**Proteome of Eubacterium limosum ATCC 8486 grown on lactate (rows 1–272 of 1633)**

Eubacterium limosum is an anaerobic, acetogenic bacterium from the human gut that makes acetate and butyrate from several substrates, fixing CO2 through the Wood–Ljungdahl pathway. Here whole cells were grown on defined medium with lactate as the energy source, the reference condition against which growth on L-carnitine was compared. Lactate-using acetogens typically oxidise lactate with a flavin-based lactate dehydrogenase that works together with electron transfer flavoproteins.

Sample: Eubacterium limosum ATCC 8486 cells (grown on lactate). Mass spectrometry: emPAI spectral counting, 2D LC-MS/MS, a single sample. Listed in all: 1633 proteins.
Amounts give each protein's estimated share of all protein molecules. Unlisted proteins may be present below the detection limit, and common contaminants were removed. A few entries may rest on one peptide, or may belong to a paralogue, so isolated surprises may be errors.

rank	id	description	abundance (%)
1	WP_038352912.1	cysteine synthase A	6.3
2	WP_038350952.1	enoyl-CoA hydratase	6.3
3	WP_013381869.1	carbon monoxide dehydrogenase	6.3
4	WP_038350953.1	acetyl-CoA acetyltransferase	6.1
5	WP_038350951.1	electron transfer flavoprotein subunit beta	5.3
6	WP_013379290.1	ABC transporter substrate-binding protein	5.1
7	WP_038350860.1	type I glyceraldehyde-3-phosphate dehydrogenase	5
8	WP_038353538.1	hypothetical protein	3.7
9	WP_038353335.1	transcriptional regulator	3.7
10	WP_013381848.1	50S ribosomal protein L7/L12	3.2
11	WP_038352837.1	amino acid-binding protein	2.9
12	WP_038352355.1	electron transfer flavoprotein subunit alpha	2.6
13	WP_038354167.1	pyruvate:ferredoxin (flavodoxin) oxidoreductase	2.4
14	WP_038352892.1	acetyl-CoA synthase subunit delta	2.4
15	WP_038352001.1	HPr family phosphocarrier protein	2.2
16	WP_038352354.1	electron transfer flavoprotein subunit beta	2
17	WP_013380257.1	2-hydroxy-acid oxidase	1.9
18	WP_038354049.1	molecular chaperone GroEL	1.7
19	WP_038351866.1	5,10-methylenetetrahydrofolate reductase	1.5
20	WP_052237109.1	hypothetical protein	1
21	WP_013378878.1	acyl-CoA dehydrogenase	0.95
22	WP_013378877.1	3-hydroxybutyryl-CoA dehydrogenase	0.93
23	WP_038352891.1	acetyl-CoA synthase subunit gamma	0.88
24	WP_013382275.1	50S ribosomal protein L24	0.75
25	WP_081571111.1	elongation factor Tu	0.65
26	WP_038351020.1	hypothetical protein	0.62
27	WP_013378880.1	electron transfer flavoprotein subunit alpha	0.59
28	WP_052237360.1	iron ABC transporter substrate-binding protein	0.44
29	WP_038354072.1	hypothetical protein	0.35
30	WP_038352221.1	hypothetical protein	0.35
31	WP_013379042.1	rubrerythrin	0.34
32	WP_038351420.1	translation elongation factor Ts	0.32
33	WP_038352709.1	phosphate propanoyltransferase	0.26
34	WP_038350859.1	phosphoglycerate kinase	0.25
35	WP_038352908.1	lactate racemization operon protein LarA	0.23
36	WP_038352273.1	nitrogen fixation protein NifU	0.23
37	WP_038352274.1	GGGtGRT protein	0.22
38	WP_013379692.1	cold-shock protein	0.22
39	WP_038354043.1	glutamate dehydrogenase	0.21
40	WP_038350819.1	3-phosphoglycerate dehydrogenase	0.21
41	WP_038352913.1	cystathionine gamma-synthase	0.2
42	WP_038351071.1	amino acid ABC transporter substrate-binding protein	0.18
43	WP_038351287.1	hypothetical protein	0.17
44	WP_038352579.1	hypothetical protein	0.17
45	WP_038352021.1	30S ribosomal protein S7	0.17
46	WP_038353861.1	amino acid ABC transporter substrate-binding protein	0.17
47	WP_013382050.1	transcriptional regulator	0.16
48	WP_013381358.1	pyruvate kinase	0.16
49	WP_038352914.1	aminotransferase	0.16
50	WP_038351869.1	formate--tetrahydrofolate ligase	0.16
51	WP_013382272.1	30S ribosomal protein S8	0.15
52	WP_013379247.1	30S ribosomal protein S21	0.15
53	WP_038352544.1	cold-shock protein	0.15
54	WP_013382004.1	hypothetical protein	0.14
55	WP_038353420.1	cysteine synthase A	0.14
56	WP_038351326.1	ubiquinone biosynthesis protein COQ7	0.14
57	WP_038352890.1	carbon-monoxide dehydrogenase catalytic subunit	0.14
58	WP_013382268.1	50S ribosomal protein L30	0.13
59	WP_038351430.1	ribosome-recycling factor	0.13
60	WP_038350669.1	glycerol kinase	0.13
61	WP_038351864.1	glycine cleavage system protein H	0.13
62	WP_038352504.1	transketolase	0.13
63	WP_013379911.1	acyl carrier protein	0.12
64	WP_038351867.1	methylenetetrahydrofolate dehydrogenase	0.12
65	WP_038353878.1	50S ribosomal protein L21	0.12
66	WP_038351402.1	cell division protein FtsZ	0.11
67	WP_013381967.1	hypothetical protein	0.11
68	WP_038352601.1	peptidyl-prolyl cis-trans isomerase	0.11
69	WP_013382281.1	50S ribosomal protein L22	0.11
70	WP_038354268.1	30S ribosomal protein S3	0.11
71	WP_013381182.1	30S ribosomal protein S16	0.11
72	WP_038353267.1	ABC transporter substrate-binding protein	0.11
73	WP_013382334.1	carboxysome shell protein	0.1
74	WP_081571172.1	50S ribosomal protein L28	0.1
75	WP_013381849.1	50S ribosomal protein L10	0.1
76	WP_038351865.1	dihydrolipoyl dehydrogenase	0.1
77	WP_038350668.1	dihydroxyacetone kinase subunit DhaK	0.1
78	mtqA	Methylcorrinoid:tetrahydrofolate methyltransferase	0.1
79	WP_013382270.1	50S ribosomal protein L18	0.1
80	WP_038354271.1	50S ribosomal protein L3	0.098
81	WP_013379100.1	fructose-1,6-bisphosphate aldolase, class II	0.097
82	WP_013379145.1	anti-sigma B factor antagonist	0.096
83	WP_038351264.1	ketol-acid reductoisomerase	0.092
84	WP_038354266.1	30S ribosomal protein S5	0.09
85	WP_038351188.1	dihydroxyacetone kinase subunit DhaK	0.089
86	WP_038354270.1	50S ribosomal protein L4	0.089
87	WP_038351325.1	bacteriocin	0.088
88	WP_038352847.1	molecular chaperone DnaK	0.088
89	WP_038353421.1	O-acetylhomoserine aminocarboxypropyltransferase	0.086
90	WP_038353229.1	SAM-dependent methyltransferase	0.086
91	WP_013381377.1	molybdopterin oxidoreductase	0.085
92	WP_013381037.1	3-isopropylmalate dehydratase small subunit	0.085
93	WP_038351652.1	hypothetical protein	0.083
94	WP_013381850.1	50S ribosomal protein L1	0.082
95	WP_038353337.1	pyridine nucleotide-disulfide oxidoreductase	0.082
96	WP_081571099.1	5,10-methylenetetrahydrofolate reductase	0.082
97	WP_038352519.1	propanediol dehydratase	0.081
98	WP_038351390.1	hypothetical protein	0.08
99	WP_038352188.1	ferredoxin	0.079
100	WP_013382826.1	30S ribosomal protein S6	0.078
101	WP_038352187.1	ferredoxin	0.078
102	WP_038350820.1	phosphoserine transaminase	0.078
103	WP_081474285.1	glutamine ABC transporter substrate-binding protein	0.077
104	WP_013382287.1	30S ribosomal protein S10	0.077
105	WP_052237081.1	hypothetical protein	0.075
106	WP_038354050.1	molecular chaperone GroES	0.075
107	WP_013382278.1	50S ribosomal protein L29	0.075
108	WP_038352020.1	elongation factor G	0.075
109	WP_038353227.1	formylmethanofuran dehydrogenase	0.074
110	WP_038352211.1	elongation factor G	0.071
111	WP_013382257.1	DNA-directed RNA polymerase subunit alpha	0.07
112	WP_038353654.1	transcription elongation factor GreA	0.07
113	WP_013380482.1	argininosuccinate synthase	0.069
114	WP_038354231.1	acetate kinase	0.068
115	WP_013382284.1	50S ribosomal protein L23	0.068
116	WP_038353298.1	pyridoxal 5'-phosphate synthase lyase subunit PdxS	0.066
117	WP_013382260.1	30S ribosomal protein S13	0.064
118	WP_038354165.1	disulfide oxidoreductase	0.063
119	WP_038354269.1	50S ribosomal protein L2	0.06
120	WP_038350858.1	triose-phosphate isomerase	0.06
121	WP_038354264.1	adenylate kinase	0.059
122	WP_052237020.1	dihydroxyacetone kinase subunit L	0.057
123	WP_013382542.1	ribose-5-phosphate isomerase	0.056
124	WP_038353467.1	peptide ABC transporter substrate-binding protein	0.056
125	WP_038352641.1	DNA-directed RNA polymerase subunit omega	0.055
126	WP_038351654.1	acetylglutamate kinase	0.053
127	WP_013382271.1	50S ribosomal protein L6	0.053
128	WP_038354267.1	50S ribosomal protein L5	0.052
129	WP_038352888.1	bifunctional acetyl-CoA decarbonylase/synthase complex subunit alpha/beta	0.051
130	WP_013381757.1	50S ribosomal protein L31	0.051
131	WP_038351648.1	ATP synthase subunit B	0.051
132	WP_013382277.1	30S ribosomal protein S17	0.05
133	WP_013379276.1	aspartyl/glutamyl-tRNA(Asn/Gln) amidotransferase subunit C	0.05
134	WP_038350818.1	hypothetical protein	0.049
135	WP_038351574.1	6,7-dimethyl-8-ribityllumazine synthase	0.049
136	WP_038353857.1	pyruvate, phosphate dikinase	0.048
137	WP_038352417.1	indolepyruvate ferredoxin oxidoreductase subunit alpha	0.048
138	WP_038351670.1	basic amino acid ABC transporter substrate-binding protein	0.048
139	WP_038351639.1	nucleoside hydrolase	0.047
140	WP_013379508.1	phosphoribosylaminoimidazolesuccinocarboxamide synthase	0.047
141	WP_013381359.1	6-phosphofructokinase	0.046
142	WP_038352834.1	trigger factor	0.046
143	WP_038351650.1	hypothetical protein	0.045
144	WP_038350686.1	hypothetical protein	0.045
145	WP_038352621.1	NADH dehydrogenase	0.044
146	WP_013379530.1	hypothetical protein	0.042
147	WP_013381912.1	ribosome-associated translation inhibitor RaiA	0.041
148	WP_013379099.1	acetolactate synthase	0.041
149	WP_038352418.1	indolepyruvate oxidoreductase subunit beta	0.041
150	WP_038352503.1	transketolase	0.041
151	WP_038352348.1	ATP-binding protein	0.04
152	WP_038353074.1	aconitate hydratase	0.04
153	WP_038352620.1	molybdopterin oxidoreductase	0.04
154	WP_038354235.1	phosphocarrier protein HPr	0.04
155	WP_013379182.1	NADH dehydrogenase	0.04
156	WP_038350726.1	bifunctional phosphoribosylaminoimidazolecarboxamide formyltransferase/inosine monophosphate cyclohydrolase	0.04
157	WP_013381863.1	RNA-binding protein	0.039
158	WP_038353799.1	aldehyde ferredoxin oxidoreductase	0.039
159	WP_038353903.1	hypothetical protein	0.039
160	WP_038351419.1	30S ribosomal protein S2	0.039
161	WP_038350671.1	pyridine nucleotide-disulfide oxidoreductase	0.038
162	WP_013382261.1	50S ribosomal protein L36	0.038
163	WP_038354261.1	30S ribosomal protein S4	0.038
164	WP_013381742.1	hypothetical protein	0.037
165	WP_038353925.1	beta-ketoacyl-ACP reductase	0.036
166	WP_038351822.1	GMP synthase (glutamine-hydrolyzing)	0.036
167	WP_038352773.1	hypothetical protein	0.036
168	WP_038352991.1	hypothetical protein	0.036
169	WP_038351217.1	butyryl-CoA:acetate CoA-transferase	0.036
170	WP_052237197.1	glutamine synthetase	0.034
171	WP_038352212.1	histidine kinase	0.034
172	WP_013382370.1	phosphoglucomutase	0.034
173	WP_038351265.1	3-isopropylmalate dehydrogenase	0.033
174	WP_038352223.1	phosphoenolpyruvate--protein phosphotransferase	0.033
175	WP_038353070.1	dTDP-glucose 4,6-dehydratase	0.033
176	WP_038351261.1	foldase	0.032
177	WP_038352950.1	(4Fe-4S)-binding protein	0.032
178	WP_038353680.1	deoxyribose-phosphate aldolase	0.032
179	WP_038351358.1	nickel ABC transporter, nickel/metallophore periplasmic binding protein	0.032
180	WP_038351037.1	L-sorbose 1-phosphate reductase	0.031
181	WP_038352495.1	ribose-5-phosphate isomerase	0.031
182	WP_038352685.1	thymidylate synthase (FAD)	0.031
183	WP_013382824.1	30S ribosomal protein S18	0.031
184	WP_038353419.1	homoserine O-succinyltransferase	0.031
185	WP_013382259.1	30S ribosomal protein S11	0.03
186	WP_038352894.1	carbon monoxide dehydrogenase	0.03
187	WP_038353045.1	rubrerythrin	0.03
188	WP_038351649.1	hypothetical protein	0.03
189	WP_013381006.1	glutaredoxin	0.029
190	WP_038352586.1	4-hydroxy-tetrahydrodipicolinate synthase	0.029
191	WP_038352673.1	fructose-1,6-bisphosphate aldolase, class II	0.029
192	WP_038352046.1	hypothetical protein	0.029
193	WP_038353294.1	50S ribosomal protein L9	0.029
194	WP_013382058.1	septation protein SpoVG	0.029
195	WP_038353865.1	aspartate aminotransferase	0.028
196	WP_038351656.1	N-acetyl-gamma-glutamyl-phosphate reductase	0.028
197	WP_038352220.1	hypothetical protein	0.028
198	WP_038352675.1	S-ribosylhomocysteine lyase	0.028
199	WP_038354071.1	formate dehydrogenase subunit alpha	0.028
200	WP_038350929.1	ABC transporter substrate-binding protein	0.027
201	WP_013378528.1	PTS sorbitol transporter subunit IIA	0.027
202	WP_038353081.1	glucose-1-phosphate adenylyltransferase subunit GlgD	0.027
203	WP_013380046.1	DNA polymerase III subunit delta'	0.026
204	WP_013381613.1	cell division protein SepF	0.026
205	WP_050814036.1	NADH dehydrogenase	0.026
206	WP_038352537.1	tyrosine--tRNA ligase	0.026
207	WP_038352906.1	fructose-6-phosphate aldolase	0.026
208	WP_038351573.1	bifunctional 3,4-dihydroxy-2-butanone-4-phosphate synthase/GTP cyclohydrolase II	0.025
209	WP_013380522.1	50S ribosomal protein L20	0.025
210	WP_081571117.1	hypothetical protein	0.025
211	WP_038352585.1	aspartate-semialdehyde dehydrogenase	0.025
212	WP_038353679.1	deoxyribose-phosphate aldolase	0.024
213	WP_038350678.1	hypothetical protein	0.024
214	WP_038352804.1	exodeoxyribonuclease VII small subunit	0.024
215	WP_013382540.1	dihydroxyacetone kinase	0.024
216	WP_013380809.1	4-hydroxy-3-methylbut-2-enyl diphosphate reductase	0.024
217	WP_013382251.1	50S ribosomal protein L13	0.024
218	WP_038351868.1	sugar ABC transporter substrate-binding protein	0.024
219	WP_038350670.1	FAD/NAD(P)-binding oxidoreductase	0.024
220	WP_013378765.1	flavodoxin	0.024
221	WP_038353600.1	N-acetyltransferase	0.024
222	WP_038351073.1	dihydroxyacetone kinase subunit L	0.024
223	WP_038350655.1	methionine adenosyltransferase	0.024
224	WP_052237089.1	hypothetical protein	0.023
225	WP_038353800.1	4Fe-4S ferredoxin	0.023
226	WP_038352588.1	2,3,4,5-tetrahydropyridine-2,6-dicarboxylate N-acetyltransferase	0.023
227	WP_013381190.1	acyl carrier protein	0.023
228	WP_038352022.1	50S ribosomal protein L7	0.023
229	WP_038353073.1	NAD(P)-dependent oxidoreductase	0.023
230	WP_038352915.1	inorganic diphosphatase	0.023
231	WP_038352535.1	GntR family transcriptional regulator	0.023
232	WP_038352923.1	preprotein translocase subunit YajC	0.022
233	WP_038353653.1	lysine--tRNA ligase	0.022
234	WP_013378694.1	bifunctional phosphoribosyl-AMP cyclohydrolase/phosphoribosyl-ATP diphosphatase	0.022
235	WP_013382282.1	30S ribosomal protein S19	0.022
236	WP_038353006.1	Hpt domain-containing protein	0.022
237	WP_013379467.1	inosine 5-monophosphate dehydrogenase	0.022
238	WP_038352023.1	DNA-directed RNA polymerase subunit beta'	0.022
239	WP_038352643.1	hypothetical protein	0.022
240	WP_038352049.1	phosphomethylpyrimidine synthase	0.022
241	WP_038352887.1	hypothetical protein	0.022
242	WP_038353181.1	phosphopyruvate hydratase	0.021
243	WP_038353446.1	F420-0--gamma-glutamyl ligase	0.021
244	WP_038352245.1	preprotein translocase subunit SecA	0.021
245	WP_013382276.1	50S ribosomal protein L14	0.021
246	WP_013379294.1	amino acid-binding protein	0.021
247	WP_038352431.1	hypothetical protein	0.021
248	WP_038352889.1	carbon monoxide dehydrogenase	0.021
249	WP_038351809.1	ATP synthase subunit A	0.021
250	WP_013381038.1	3-isopropylmalate dehydratase large subunit	0.021
251	WP_038350725.1	phosphoribosylamine--glycine ligase	0.02
252	WP_052237336.1	iron-sulfur cluster assembly scaffold protein NifU	0.02
253	WP_013381369.1	PTS-dependent dihydroxyacetone kinase phosphotransferase subunit DhaM	0.02
254	WP_013381177.1	50S ribosomal protein L19	0.02
255	WP_038351289.1	hypothetical protein	0.02
256	WP_038352617.1	flavodoxin	0.02
257	WP_038351267.1	acetolactate synthase, large subunit, biosynthetic type	0.02
258	WP_013381712.1	spore coat-associated protein	0.02
259	WP_038353523.1	tellurium resistance protein	0.02
260	WP_013380366.1	30S ribosomal protein S15	0.02
261	WP_038350837.1	membrane protein	0.02
262	WP_081571343.1	hypothetical protein	0.019
263	WP_081571137.1	hypothetical protein	0.019
264	WP_038352631.1	Asp23/Gls24 family envelope stress response protein	0.019
265	WP_038353057.1	hypothetical protein	0.019
266	WP_052237101.1	flavin reductase	0.019
267	WP_038352797.1	glycine--tRNA ligase	0.019
268	WP_013382333.1	microcompartment protein PduB	0.019
269	WP_038352032.1	rubrerythrin	0.019
270	WP_038351883.1	imidazole glycerol phosphate synthase cyclase subunit	0.019
271	WP_038354123.1	nitroreductase	0.019
272	WP_052237152.1	translation initiation factor IF-3	0.018

Wood–Ljungdahl enzymes rank high, including carbon monoxide dehydrogenase, acetyl-CoA synthase subunits, methylenetetrahydrofolate reductase and formate–tetrahydrofolate ligase. So do butyrate-forming enzymes (acetyl-CoA acetyltransferase, 3-hydroxybutyryl-CoA dehydrogenase, enoyl-CoA hydratase, acyl-CoA dehydrogenase) and several electron transfer flavoprotein subunits, alongside the lactate racemase LarA and a 2-hydroxy-acid oxidase. emPAI gives only an approximate molar ranking, and it is least reliable for the most abundant proteins.